== PF3D7_0212200 (Ribosomal protein L12, mitochondrial, putative), Plasmodium falciparum ==

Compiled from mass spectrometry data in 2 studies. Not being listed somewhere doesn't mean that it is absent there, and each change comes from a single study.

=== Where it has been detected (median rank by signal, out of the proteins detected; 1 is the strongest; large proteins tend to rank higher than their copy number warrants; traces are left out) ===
cultured cells | #2300 of 3900 (2 studies, 2000 to 2600)
gametocytes | #2600 of 4300 (1 study)

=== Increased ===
GD1 knockout vs wild type, day 3, in Plasmodium falciparum gametocytes in cultured human red blood cells: 2.1× (n=5)
GD1 knockout vs wild type, day 5, in Plasmodium falciparum gametocytes in cultured human red blood cells: 2.3× (n=5)

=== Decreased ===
GID1 knockout vs wild type, in Plasmodium falciparum parasites in cultured human red blood cells, whole cell lysate: 1.7× (n=5)
GID2 knockout vs wild type, in Plasmodium falciparum parasites in cultured human red blood cells, whole cell lysate: 1.7× (n=5)